# Mus musculus Gucy1a1 – Guanylate cyclase soluble subunit alpha-1 [Q9ERL9]

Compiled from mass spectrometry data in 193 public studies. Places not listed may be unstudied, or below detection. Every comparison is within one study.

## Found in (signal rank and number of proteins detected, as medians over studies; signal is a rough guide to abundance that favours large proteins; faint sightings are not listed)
• mesangial cells | #310 of 3500 (1 study)
• glomeruli | #680 of 9700 (1 study)
• thoracic aorta | #620 of 7900 (1 study)
• kidney glomerulus | #1000 of 8800 (1 study)
• lung | #830 of 5400 (20 studies, middle half 650 to 1100)
• aortic root | #610 of 2400 (1 study)
• lung tumor | #1000 of 5500 (1 study)
• primary neurons | #1300 of 9200 (1 study)
• aortic arch | #680 of 1900 (2 studies, 650 to 710)
• aorta | #1100 of 3600 (5 studies, 580 to 1400)
• nucleus accumbens | #1400 of 5400 (1 study)
• neural retina | #1600 of 6200 (2 studies, 1500 to 1700)
• small mesenteric artery | #690 of 1100 (1 study)
• midbrain | #1600 of 5100 (1 study)
• retina | #1500 of 4500 (11 studies, middle half 1000 to 1700)
• cardiac outflow tract | #1700 of 6200 (1 study)
• cortical neurons | #1700 of 5400 (6 studies, 1200 to 2200)
• striatum | #1700 of 5700 (7 studies, 1100 to 3500)
• glomerulus | #1800 of 4200 (5 studies, 1000 to 2600)
• superior mesenteric artery | #1400 of 2400 (1 study)
• thalamus | #2700 of 8800 (1 study)
• diaphragm | #2300 of 6100 (1 study)
• prefrontal cortex | #2300 of 6300 (2 studies, 1800 to 2800)
• olfactory bulb | #2000 of 4800 (2 studies, 980 to 3000)
• forebrain | #2700 of 7600 (1 study)
• brain | #2400 of 5800 (32 studies, middle half 2000 to 2900)
• heart | #2400 of 6000 (5 studies, 1500 to 3000)
• right atrium | #2300 of 5500 (2 studies, 1500 to 3200)
• spleen | #2800 of 7500 (9 studies, middle half 2100 to 3200)
• subcutaneous adipose tissue | #3100 of 8700 (1 study)
• stomach | #3000 of 7700 (3 studies, 2000 to 3600)
• circle of Willis | #2200 of 4000 (1 study)
• cerebral cortex | #2600 of 5600 (12 studies, middle half 2200 to 2900)
• mixed forebrain culture | #2000 of 3300 (1 study)
• large intestine | #3000 of 7300 (1 study)
• kidney | #2900 of 6300 (14 studies, middle half 2400 to 3300)
• visceral adipose tissue | #3400 of 8700 (1 study)
• left atrium | #2700 of 5300 (2 studies, 1900 to 3500)
• heart left ventricle | #2800 of 5100 (2 studies, 2100 to 3500)
• liver | #3100 of 6300 (24 studies, middle half 2800 to 4000)
• cardiomyocytes | #3000 of 5500 (1 study)
• intestine | #3600 of 7800 (2 studies, 3200 to 3900)
• left ventricle | #2800 of 5000 (2 studies, 2300 to 3400)
• cortex | #3000 of 5400 (2 studies, 2300 to 3700)
• hippocampus | #3100 of 5800 (15 studies, middle half 2500 to 4100)
• brain endothelial cells | #3400 of 6400 (2 studies, 3200 to 3500)
• colon | #3800 of 8200 (4 studies, 2600 to 4800)
• spermatogonia | #3600 of 7300 (1 study)
• hypothalamus | #3600 of 7100 (3 studies, 2300 to 3600)
• skeletal muscle | #3700 of 7500 (2 studies, 3300 to 4100)
• subcutaneous white adipose tissue | #3600 of 7100 (2 studies, 3400 to 3900)
• cortico-hippocampal neurons | #2700 of 4000 (1 study)
• ovary | #3600 of 6900 (2 studies, 3100 to 4200)
• cerebellum | #3600 of 6600 (5 studies, 3200 to 4500)
• colon (Mus musculus with Citrobacter rodentium) | #3100 of 4700 (1 study)
• ileum | #3500 of 6100 (1 study)
• proximal colon | #3500 of 5900 (1 study)
• epididymal white adipose tissue | #3800 of 6700 (2 studies, 3400 to 4300)
• distal colon | #3600 of 6000 (1 study)
• pancreatic islets | #3500 of 5500 (1 study)
• gonadal adipose tissue | #4000 of 6400 (1 study)
• liver sinusoidal endothelial cells | #4000 of 6500 (1 study)
• small intestine | #3900 of 6000 (2 studies, 3300 to 4600)
• brown adipose tissue | #4100 of 6000 (3 studies, 2500 to 4100)
• bone marrow | #4900 of 7600 (2 studies, 3900 to 5900)
• sciatic nerve | #4900 of 7200 (2 studies, 4800 to 5100)
• pancreas | #5500 of 7900 (1 study)
• testis | #5700 of 8600 (1 study)

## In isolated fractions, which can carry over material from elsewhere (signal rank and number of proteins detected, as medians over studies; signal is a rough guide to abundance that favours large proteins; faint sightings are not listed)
• lung, extracellular vesicles | #400 of 3600 (1 study)
• cortical neuron neurites, neurites | #620 of 4500 (1 study)
• lung, nuclear extract | #810 of 7400 (1 study)
• cortical neuron soma, soma | #1200 of 5800 (1 study)
• brain microvessels, microvascular fragments | #2200 of 9100 (1 study)

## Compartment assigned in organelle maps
• cytoplasm | liver

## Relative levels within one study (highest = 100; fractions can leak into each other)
• mesangial cells 100, glomerular endothelial cells 1
• cerebral cortex 100, cerebellum 72, hippocampus 49
• lung 100, spleen 43, brain 27, large intestine 21, down to liver 9
• olfactory bulb 100, striatum 79, frontal cortex 73, tectum 64, down to hippocampus 34

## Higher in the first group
• kidney of adult mice; unilateral ureteral obstruction vs sham operation: quantified only in UUO (n=5)
• neocortex lysate of CD-1 mice; E15.5 vs E14: 5.3-fold (n=3)
• neocortex lysate of CD-1 mice; P0 vs E17: 2.7-fold (n=3)
• pancreatic islets of female mice; beta-cell Vps41 knockout vs floxed control: 3-fold (n=3)
• retinas of young adult C57BL/6J mice raised in the dark until P28 then in cyclic light; rd10 retinal degeneration vs wild type: 1.6-fold (n=6)

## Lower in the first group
• aorta arch of adult male Ldlr-/- mice; high-fat diet vs normal chow diet: 2.2-fold (n=5)
• aorta of Ldlr-deficient mice; high-fat diet vs regular chow diet, 6 months: 5.4-fold (n=4)
• whole aorta of Srf-floxed mice treated with tamoxifen; smooth muscle Srf knockout vs Cre-negative control: 1.6-fold (n=6)
• whole aorta of Srf-floxed mice treated with tamoxifen; angiotensin II infusion vs no angiotensin II, in control mice: 1.7-fold (n=6)
• aortic arch of 10-week-old mice (formalin-fixed, paraffin-embedded); LmnaG609G/G609G progeria (Mmp13+/+) vs wild type: 2.3-fold (n=5)
• brain of C57BL/6J mice; 4 weeks vs 1 week of age: 1.7-fold (n=9)
• kidney of C57BL/6J mice; 4 weeks vs 1 week of age: 2.1-fold (n=10)
• liver of C57BL/6J mice; 4 weeks vs 1 week of age: 1.9-fold (n=10)
• sorted male germ cells from mouse testis; round spermatids vs late diplotene spermatocytes: 4.3-fold (n=3)
• superior mesenteric artery of 14-week-old mice; smooth muscle-specific LRP1 knockout vs wild type: 2.7-fold (n=4)

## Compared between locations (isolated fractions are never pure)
• Mus musculus; brain capillary fraction vs whole brain lysate: 2.6-fold lower (n=4)
• Mus musculus; cerebellum vs frontal cortex: 1.9-fold lower (n=8)
• Mus musculus; hippocampus vs cerebral cortex: 2.4-fold lower (n=16)
• Mus musculus; kidney vs brain: 1.5-fold lower (n=2)
• Mus musculus; kidney vs brain: 1.3-fold lower (n=2)
• Mus musculus; liver vs brain: 1.9-fold lower (n=2)
• Mus musculus; lung vs kidney: quantified only in lung (n=3)
• Mus musculus nuclear extract; lung vs liver, ZT7: 20-fold higher (n=3)
• Mus musculus nuclear extract; lung vs liver, ZT10: 17-fold higher (n=3)
• Mus musculus; mesangial cells vs endothelial cells: 260-fold higher (n=5)
• heart tissue of mice; right atrium vs right ventricle: 1.7-fold higher (n=3)